Pecam1 – Platelet endothelial cell adhesion molecule in Mus musculus

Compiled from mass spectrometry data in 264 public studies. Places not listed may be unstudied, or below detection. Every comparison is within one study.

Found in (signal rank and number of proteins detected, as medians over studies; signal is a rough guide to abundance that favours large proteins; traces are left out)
* liver endothelial cells: no. 240 of 4100 (1 study)
* glomerular endothelial cells: no. 240 of 4000 (1 study)
* kidney glomerulus: no. 370 of 8800 (1 study)
* lung endothelial cells: no. 170 of 900 (1 study)
* bEnd.3 cells: no. 460 of 5300 (2 studies, 220 to 690)
* cerebral microvessels: no. 310 of 2300 (1 study)
* lung: no. 520 of 5000 (21 studies, middle half 400 to 710)
* small mesenteric artery: no. 250 of 1100 (1 study)
* liver sinusoidal endothelial cells: no. 640 of 6500 (1 study)
* skeletal muscle endothelial cells: no. 240 of 810 (1 study)
* middle cerebral artery: no. 380 of 1100 (1 study)
* CGR8 cells: no. 910 of 6000 (1 study)
* superior mesenteric artery: no. 590 of 2400 (1 study)
* gonadal adipose tissue: no. 980 of 6400 (1 study)
* glomeruli: no. 1200 of 9700 (1 study)
* heart endothelial cells: no. 360 of 820 (1 study)
* glomerulus: no. 870 of 4200 (5 studies, 430 to 2200)
* thoracic aorta: no. 940 of 4400 (2 studies, 270 to 1600)
* gonadal white adipocytes: no. 1300 of 7600 (1 study)
* aorta: no. 880 of 2800 (6 studies, 450 to 1700)
* brain endothelial cells: no. 940 of 3100 (7 studies, 260 to 2300)
* aortic root: no. 840 of 2400 (1 study)
* cardiac endothelial cells: no. 790 of 2100 (1 study)
* blood plasma: no. 560 of 1100 (5 studies, 500 to 590)
* tendon: no. 1100 of 3600 (1 study)
* right atrium: no. 1300 of 5500 (2 studies, 1000 to 1600)
* left atrium: no. 1400 of 5300 (2 studies, 1000 to 1700)
* gastrocnemius muscle: no. 1300 of 4700 (2 studies, 1200 to 1400)
* heart left ventricle: no. 1300 of 4200 (5 studies, 1200 to 1700)
* blood serum: no. 590 of 840 (3 studies, 350 to 730)
* mast cells: no. 1600 of 6600 (1 study)
* epididymal white adipose tissue: no. 1600 of 6200 (3 studies, 1500 to 1700)
* diaphragm: no. 1600 of 6100 (1 study)
* soleus muscle: no. 1500 of 4800 (5 studies, 850 to 1800)
* liver-recruited macrophages: no. 1400 of 4600 (1 study)
* blood basophils: no. 1300 of 3700 (1 study)
* visceral adipose tissue: no. 1700 of 6300 (2 studies, 1200 to 2200)
* adipose tissue: no. 1700 of 6500 (1 study)
* right ventricle: no. 1600 of 4900 (3 studies, 1400 to 2000)
* lung neutrophils: no. 1400 of 3800 (1 study)
* brown adipose tissue: no. 1500 of 4300 (11 studies, middle half 1100 to 1800)
* subcutaneous adipose tissue: no. 1800 of 6200 (2 studies, 1100 to 2400)
* left ventricle: no. 1600 of 4900 (4 studies, 1500 to 2100)
* large intestine: no. 2100 of 7300 (1 study)
* heart: no. 1600 of 4300 (26 studies, middle half 1300 to 2000)
* heart infarct border zone: no. 1300 of 2900 (1 study)
* cardiac outflow tract: no. 2000 of 6200 (1 study)
* Ba/F3 cells: no. 1800 of 5300 (2 studies, 1700 to 2000)
* pluripotent stem cells: no. 2100 of 7000 (1 study)
* cardiomyocytes: no. 1900 of 5800 (2 studies, 1500 to 2300)
* tibialis anterior muscle: no. 1400 of 3000 (1 study)
* subcutaneous white adipose tissue: no. 2000 of 6100 (3 studies, 960 to 3300)
* splenic red pulp macrophages: no. 2100 of 6400 (1 study)
* naive CD4+ T cells: no. 1800 of 4200 (2 studies, 1600 to 2000)
* lung tumor: no. 2000 of 5000 (2 studies, 940 to 3000)
* natural killer cells: no. 1900 of 4600 (1 study)
* aortic arch: no. 1300 of 1900 (2 studies, 1100 to 1500)
* peritoneal mast cells: no. 2100 of 4700 (1 study)
* quadriceps muscle: no. 2100 of 4700 (2 studies, 2000 to 2200)
* back skin: no. 1800 of 3600 (1 study)
* jejunum: no. 2700 of 7600 (2 studies, 2300 to 3100)
* gastruloids: no. 2200 of 5000 (1 study)
* circle of Willis: no. 2000 of 4000 (1 study)
* full-grown oocytes: no. 2100 of 4200 (1 study)
* stomach: no. 2800 of 7700 (3 studies, 1900 to 2900)
* pancreas: no. 2700 of 7000 (3 studies, 1400 to 4600)
* kidney: no. 2400 of 5500 (20 studies, middle half 2000 to 2800)
* γδT17 cells: no. 2500 of 6100 (1 study)
* sciatic nerve: no. 2700 of 7000 (3 studies, 2000 to 3600)
* spleen: no. 2700 of 6600 (9 studies, middle half 2200 to 3000)
* intestine: no. 2900 of 7600 (3 studies, 1300 to 5000)
* cytotoxic T cells: no. 2800 of 6800 (3 studies, 2000 to 3100)
* forebrain: no. 3000 of 7600 (1 study)
* skeletal muscle: no. 2100 of 3800 (9 studies, middle half 1700 to 2300)
* fetal liver HSPCs: no. 2100 of 3800 (1 study)
* paw skin: no. 2900 of 6900 (2 studies, 2700 to 3000)
* thymus: no. 3200 of 7900 (2 studies, 3100 to 3300)
* bone marrow: no. 3200 of 7600 (2 studies, 2400 to 4000)
* kidney tubules: no. 2800 of 6100 (2 studies, 2500 to 3200)
* naive CD8+ T cells: no. 2500 of 4700 (2 studies, 2300 to 2800)
* muscle-tendon junction: no. 2200 of 3400 (1 study)
* B cells: no. 2900 of 6000 (3 studies, 2400 to 4300)
* AML cells: no. 2800 of 5600 (1 study)
* mammary xenograft tumor (Homo sapiens with Mus musculus): no. 3500 of 8100 (1 study)
* embryonic stem cells: no. 2900 of 5600 (13 studies, middle half 1800 to 3100)
* ovary: no. 3300 of 6900 (2 studies, 3100 to 3500)
* spleen B cells: no. 3100 of 5900 (2 studies, 3000 to 3100)
* CD4+ T cells: no. 3400 of 7100 (5 studies, 3000 to 4900)
* colon: no. 3800 of 8200 (4 studies, 3200 to 5100)
* liver: no. 3600 of 6500 (29 studies, middle half 2400 to 4100)
* somites: no. 3800 of 7500 (1 study)
* blood progenitor cells: no. 4100 of 8300 (1 study)
* Th2 cells: no. 3800 of 7200 (2 studies, 2700 to 5000)
* brain: no. 4000 of 7600 (6 studies, 2400 to 5800)
* small intestine: no. 3600 of 6000 (2 studies)
* neuroblastoma tumor: no. 4200 of 8200 (2 studies, 3700 to 4800)
* CD8+ T cells: no. 3800 of 6700 (3 studies, 3600 to 4400)
* ileum: no. 3700 of 6100 (1 study)
* T cells: no. 3700 of 6100 (1 study)
* activated splenocytes: no. 3400 of 5000 (1 study)
* Th17 cells: no. 3900 of 6000 (1 study)
* blood myeloid cells: no. 3900 of 6000 (1 study)
* proximal colon: no. 3900 of 5900 (1 study)
* anterior presomitic mesoderm: no. 4500 of 7500 (1 study)
* embryo head: no. 4500 of 7400 (1 study)
* distal colon: no. 4100 of 6000 (1 study)
* posterior presomitic mesoderm: no. 4800 of 7400 (1 study)
* dorsal root ganglion: no. 5500 of 8800 (2 studies, 5400 to 5500)
* thalamus: no. 5600 of 8800 (1 study)
* cerebral cortex: no. 5600 of 8600 (1 study)

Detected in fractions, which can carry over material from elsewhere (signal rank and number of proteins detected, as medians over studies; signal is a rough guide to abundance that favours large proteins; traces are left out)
* embryonic stem cells, cell surface: no. 18 of 1000 (1 study)
* dermal microvascular endothelial cells, extracellular vesicles: no. 85 of 3300 (1 study)
* M1 myeloid leukemia cells, cell surface: no. 44 of 800 (1 study)
* lung, integral membranes: no. 130 of 2200 (1 study)
* small intestinal epithelial cells, membranes: no. 260 of 6400 (1 study)
* spleen, integral membranes: no. 190 of 2200 (1 study)
* brain endothelial cells, extracellular vesicles: no. 280 of 4900 (1 study)
* bone marrow, membranes: no. 390 of 8900 (1 study)
* lung, extracellular vesicles: no. 260 of 2600 (1 study)
* blood serum, glycoprotein enrichment: no. 140 of 600 (1 study)
* brain endothelial cells, culture medium: no. 280 of 2000 (1 study)
* lung, nuclear extract: no. 670 of 7400 (1 study)
* T-cell blasts, exosomes: no. 500 of 3100 (1 study)
* T-cell blasts, T-cell immunological synaptosomes: no. 570 of 3300 (1 study)
* induced regulatory T cells, cell surface: no. 510 of 2400 (1 study)
* gonadal white adipocytes, culture medium: no. 900 of 6900 (1 study)
* heart, membranes: no. 790 of 4900 (1 study)
* small intestinal epithelial cells, cytosol: no. 880 of 4900 (1 study)
* lung, insoluble fraction: no. 550 of 2000 (1 study)
* brain microvessels, microvascular fragments: no. 2100 of 9100 (1 study)

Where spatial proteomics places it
* plasma membrane: E14TG2a cells

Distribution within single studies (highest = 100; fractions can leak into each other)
* right atrium 100, left atrium 98, right ventricle 61, left ventricle 44
* glomerular endothelial cells 100, mesangial cells 1, podocytes 1
* kidney 100, liver 41, brain 36
* lung 100, spleen 2, thymus 1, kidney 1
* kidney 100, liver 60, brain 37
* lung 100, gonadal adipose tissue 36, subcutaneous white adipose tissue 35, heart 28, down to brain 7
* sciatic nerve 100, paw skin 80, dorsal root ganglion 31, dorsal spinal cord 24

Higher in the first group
* Myc knockout vs control, in splenic follicular B cells from mice, sorted and activated in culture with anti-IgM and IL-4 for 24 h: 1.6× (n=3)
* MYCi361 vs untreated, both activated, in primary B cells from mouse lymph nodes: 2.2× (n=3)
* TLR9 ligand added vs none, in wild-type B cells stimulated with anti-IgM and anti-CD40, in splenic CD23+ B cells from mice, purified and stimulated in vitro: 1.4× (n=4)
* TLR9 ligand added vs none, in Rock1 knockout B cells stimulated with anti-IgM and anti-CD40, in splenic CD23+ B cells from mice, purified and stimulated in vitro: 1.4× (n=4)
* voluntary wheel running vs sedentary, female mice at ZT4, in biceps femoris muscle of young mice: 1.6× (n=3)
* Compound 27 Elovl1 inhibitor (5 days) vs vehicle, in cytoplasmic fraction of bone marrow cells from INR leukemic mice co-cultured with bone marrow endothelial cells: 1.7× (n=3)
* Compound 27 Elovl1 inhibitor (7 days) vs vehicle, in membrane fraction of bone marrow cells from INR leukemic mice co-cultured with bone marrow endothelial cells: 1.7× (n=3)
* high-fat diet vs normal chow diet, in interscapular brown adipose tissue of mice: 1.4× (n=4)
* PD184352 (2 uM) vs no inhibitor, both GP33-stimulated for 24 h, in CD8 T cells sorted from lymph nodes of P14 TCR-transgenic mice after in vitro peptide stimulation: 2.3× (n=3)
* 2iL to serum/LIF for 3 days vs 2iL, in mouse E14Tg2a embryonic stem cells: quantified only in SL day 3 (n=3)
* 2iL to serum/LIF for 7 days vs 2iL, in mouse E14Tg2a embryonic stem cells: quantified only in SL day 7 (n=3)
* 2i + LIF medium vs serum + LIF medium, in 46C mouse embryonic stem cells: 1.7× (n=2)
* Lsd1 knockout vs wild type, in mouse CCE embryonic stem cells: 1.7× (n=4)
* Ssbp1 knockout vs control, in ultrapure mitochondria isolated from hearts of 17-week-old mice: 3.2× (n=5)
* Barth syndrome model vs wild type, both given solvent, in heart tissue of mice: 3× (n=3)
* DEN-induced tumor vs saline-treated liver, in mitochondria isolated from liver of adult C3H/HeJ mice: 4× (n=8)
* DEN-induced tumor vs nontumor tissue of DEN-treated mice, in mitochondria isolated from liver of adult C3H/HeJ mice: 4.4× (n=9)
* CDAHFD vs regular chow, in liver of mice: 1.5× (n=6)
* IL-4 vs untreated, in cultured primary mouse mast cells: 1.7× (n=4)
* IgE and IL-4 vs untreated, in cultured primary mouse mast cells: 1.8× (n=4)
* IL-4 and IL-33 vs untreated, in cultured primary mouse mast cells: 1.7× (n=4)
* IgE, IL-4 and IL-33 vs untreated, in cultured primary mouse mast cells: 1.6× (n=4)
* beta-cell Vps41 knockout vs floxed control, in pancreatic islets of female mice: 2.1× (n=3)
* imiquimod with vehicle gel vs vehicle gel only, in back skin of adult mice: 1.5× (n=6)

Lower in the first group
* high-fat diet vs normal chow diet, in aorta arch of adult male Ldlr-/- mice: 1.5× (n=5)
* angiotensin II infusion vs saline, in aorta segments of adult male Ldlr-/- mice: 1.8× (n=48)
* high-fat diet vs regular chow diet, 3 months, in aorta of Ldlr-deficient mice: 1.5× (n=4)
* high-fat diet vs regular chow diet, 6 months, in aorta of Ldlr-deficient mice: 2.9× (n=4)
* activated vs naive, in primary B cells from mouse lymph nodes: 4.4× (n=3)
* LPS and IL-4 (24 h) vs naive, in CD19+ B cells sorted from lymph nodes of adult C57BL/6 mice: 2.3× (n=3)
* anti-CD40 + IL-4 (40 h) vs naive, in B cells purified from lymph nodes of adult C57BL/6 mice: 3.9× (n=3)
* anti-IgM (40 h) vs naive, in B cells purified from lymph nodes of adult C57BL/6 mice: 3.8× (n=3)
* anti-IgM + anti-CD40 (40 h) vs naive, in B cells purified from lymph nodes of adult C57BL/6 mice: 5.1× (n=3)
* anti-IgM + anti-CD40 + IL-4 (40 h) vs naive, in B cells purified from lymph nodes of adult C57BL/6 mice: 12× (n=3)
* anti-IgM + IL-4 (40 h) vs naive, in B cells purified from lymph nodes of adult C57BL/6 mice: 8.6× (n=3)
* 12 days after Trypanosoma brucei brucei infection vs before infection, in haptoglobin-knockout mice, in blood plasma of haptoglobin-knockout mice: 1.7× (n=3)
* FOXK1 overexpression vs empty vector, both activated with CD3/CD28 for 24 h, in primary CD4+ T cells from mice transduced with a Foxk1 vector vs primary CD4+ T cells from mice transduced with an empty vector: 1.7× (n=4)
* CD3/CD28 activation for 24 h vs non-stimulated, empty vector, in primary CD4+ T cells from mice transduced with an empty vector: 1.7× (n=4)
* CD3/CD28 activation for 48 h vs non-stimulated, empty vector, in primary CD4+ T cells from mice transduced with an empty vector: 2× (n=4)
* Dot1l knockout vs wild type, in mouse CD8 T cells activated and expanded in culture for 8 days: 1.7× (n=4)
* CD3/CD28 stimulation for 48 h vs not stimulated, Foxk1 knockout, in CD8+ T cells from wild-type mice: 2.1× (n=4)
* oxaliplatin (50 uM, 48 h) vs vehicle, in cultured dorsal root ganglion explants of adult wild-type mice: 2.1× (n=4)
* oxaliplatin (25 uM, 48 h) vs vehicle, in cultured dorsal root ganglion explants of adult wild-type mice: 2× (n=4)
* wild-type LSD1 rescue vs Lsd1 knockout, in mouse CCE embryonic stem cells: 1.6× (n=4)
* catalytic-mutant LSD1 (A540E/K662A) rescue vs Lsd1 knockout, in mouse CCE embryonic stem cells: 1.4× (n=4)
* 48 h vs 0 h, in mouse embryonic stem cell-derived gastruloids: 2.7× (n=3)
* 72 h vs 0 h, in mouse embryonic stem cell-derived gastruloids: 4.4× (n=3)
* 120 h vs 0 h, in mouse embryonic stem cell-derived gastruloids: 8.3× (n=3)
* 96 h vs 0 h, in mouse embryonic stem cell-derived gastruloids: quantified only in 0 h (n=3)
* medium from Atg7 knockout adipocytes vs medium from wild type adipocytes, both on high-fat diet, in medium conditioned for 24 h by gonadal white adipose tissue adipocytes from high-fat-diet-fed mice: 3.8× (n=4)
* bleomycin vs saline, in Vcan heterozygous mice, in lung tissue of mice: 1.5× (n=3)
* MARCH1 overexpression vs control vector, in cell-surface proteins captured from mouse M1 myeloid leukemia cells: 3× (n=5)
* 4F mini-oocytes (day 21) vs in vivo fully grown oocytes, in oocyte-like cells (mini-oocytes) induced in culture from mouse embryonic stem cells vs fully grown oocytes collected from ovaries of mice: 10× (n=3)
* 8F mini-oocytes (day 21) vs in vivo fully grown oocytes, in oocyte-like cells (mini-oocytes) induced in culture from mouse embryonic stem cells vs fully grown oocytes collected from ovaries of mice: 5.1× (n=3)
* 24 h 2D culture of primary hepatocytes vs whole liver, in primary hepatocytes isolated from liver of adult male C57BL/6NTac mice and 2D-cultured vs liver of adult male C57BL/6NTac mice: quantified only in Liver (n=8)
* smooth muscle-specific LRP1 knockout vs wild type, in superior mesenteric artery of 14-week-old mice: 3.1× (n=4)

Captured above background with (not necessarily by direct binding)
* FZD4-BioID pull-down vs GFP-BioID pull-down, in streptavidin pull-downs of V5-FZD4-BioID from mouse bEnd.3 brain endothelial cells vs streptavidin pull-downs of GFP-BioID from mouse bEnd.3 brain endothelial cells: 9.8× (n=2)
* lock-HRP conjugate vs unlinked lock and HRP mixture, on pMHC N4 probes, in streptavidin pull-downs of biotin-tagged proteins from OT-1 CD8+ T cells on DNA tension probe surfaces presenting pMHC N4: 4.2× (n=3)
* TRF2 ChIP vs IgG ChIP, in ChIP pull-downs of crosslinked chromatin from mouse R1E embryonic stem cells: quantified only in TRF2 ChIP (n=4)

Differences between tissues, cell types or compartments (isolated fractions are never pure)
* brain capillary fraction vs whole brain lysate, in Mus musculus: 15× higher (n=4)
* isolated brain endothelial cells vs full brain tissue, in Mus musculus: 43× higher (n=4)
* kidney vs brain, in Mus musculus: 2.7× higher (n=2)
* kidney vs liver, ZT4, in Mus musculus nuclear extract: 6× higher (n=3)
* left atrium vs left ventricle, in heart tissue of mice: 2.1× higher (n=3)
* liver vs brain, in Mus musculus: 1.6× higher (n=2)
* lung vs kidney, in Mus musculus: 90× higher (n=3)
* lung vs liver, ZT7, in Mus musculus nuclear extract: 16× higher (n=3)
* lung vs liver, ZT10, in Mus musculus nuclear extract: 35× higher (n=3)
* mesangial cells vs endothelial cells, in Mus musculus: 78× lower (n=5)
* sorted mast cells vs total peritoneal exudate cells, in Mus musculus: 10× higher (n=6)
* podocytes vs endothelial cells, in Mus musculus: 110× lower (n=5)
* right atrium vs right ventricle, in heart tissue of mice: 1.6× higher (n=3)
* TIS vs parental cell lysate, in Mus musculus T-cell blasts: 68× higher (n=3)
* exosomes vs parental cell lysate, in Mus musculus T-cell blasts: 120× higher (n=3)
* TIS vs parental cell lysate, in Mus musculus T-cell blasts: 67× higher (n=3)
* exosomes vs parental cell lysate, in Mus musculus T-cell blasts: 19× higher (n=3)
* tendon vs central muscle, in soleus muscle of mice, dissected into parts: 2.1× higher (n=4)
* tendon vs muscle-tendon junction, in soleus muscle of mice, dissected into parts: 3× higher (n=4)

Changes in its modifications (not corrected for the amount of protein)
* Y702 phosphorylation (Q08481): partial hepatectomy vs control, in liver of mice: 1.8× higher (n=7)